**slc16a1b (Monocarboxylate transporter 1) in Danio rerio**

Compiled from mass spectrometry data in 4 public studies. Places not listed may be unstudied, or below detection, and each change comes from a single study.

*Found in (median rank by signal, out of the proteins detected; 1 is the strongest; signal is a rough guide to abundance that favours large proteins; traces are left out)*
- ventricle: #1300 of 5000 (1 study)
- atrium: #1700 of 5300 (1 study)
- eye: #1900 of 2700 (1 study)
- PAC2 cells: #4400 of 6400 (1 study)

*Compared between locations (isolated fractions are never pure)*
- lens nucleus vs lens cortex, in lens of adult wild-type AB zebrafish: 4.4-fold higher (n=3)